## Polar metabolites in mouse 3T3-L1 cells after Idh3b knockdown and seven days of adipogenic differentiation

Mouse 3T3-L1 preadipocytes were transfected with siRNA against Idh3b or a control siRNA, then induced to differentiate into adipocytes with an MDI cocktail (IBMX, dexamethasone and insulin). Cationic metabolites were measured by capillary electrophoresis–mass spectrometry on day 7. IDH3 is the NAD-dependent isocitrate dehydrogenase of the mitochondrial TCA cycle that makes α-ketoglutarate, which the study proposes activates the histone demethylase JMJD1A to switch on adipogenic genes.

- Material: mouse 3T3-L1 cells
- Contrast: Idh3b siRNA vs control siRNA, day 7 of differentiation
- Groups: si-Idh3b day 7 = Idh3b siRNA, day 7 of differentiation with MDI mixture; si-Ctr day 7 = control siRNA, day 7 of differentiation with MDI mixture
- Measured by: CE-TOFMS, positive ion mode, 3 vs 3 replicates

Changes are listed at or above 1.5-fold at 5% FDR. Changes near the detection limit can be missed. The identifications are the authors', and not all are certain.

Of 58 compounds compared, 5 were higher and 19 lower in “si-Idh3b day 7” than in “si-Ctr day 7”.

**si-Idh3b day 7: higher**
Glutathione disulfide: 2.8x, 3/3 agree; Ophthalmic acid: 2.6x, 3/3 agree; Aspartic acid: 1.8x, 3/3 agree; Serine: 1.6x, 3/3 agree.

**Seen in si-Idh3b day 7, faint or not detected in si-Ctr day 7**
Cysteine-glutathione disulfide: 3/3 replicates.

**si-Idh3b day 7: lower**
Glutathione: 6.3x, 3/3 agree; Guanosine: 4.5x, 2/2 agree; Putrescine: 3.9x, 3/3 agree; Alanine: 3x, 3/3 agree; Pyridoxine: 2.7x, 3/3 agree; beta-Alanine: 2.6x, 3/3 agree; Argininosuccinic acid: 2.5x, 3/3 agree; Phenylalanine: 2.5x, 3/3 agree; Tryptophan: 2.4x, 3/3 agree; Histidine: 2.4x, 3/3 agree; Tyrosine: 2.4x, 3/3 agree; Acetylcholine: 2.2x, 3/3 agree; Glycine: 2x, 3/3 agree; 3-Methylhistidine: 2x, 3/3 agree; Methionine: 1.9x, 3/3 agree; Hydroxyproline: 1.7x, 3/3 agree.
Valine: 1.6x, 3/3 agree; gamma-Butyrobetaine: 1.6x, 3/3 agree; Choline: 1.5x, 3/3 agree.

Reduced glutathione falls sharply while glutathione disulfide and the cysteine–glutathione mixed disulfide rise, pointing to a more oxidized glutathione pool. Ophthalmic acid, which is made by the glutathione-synthesis enzymes when cysteine is scarce, also increases. Many free amino acids, including aromatic ones, are lower after knockdown.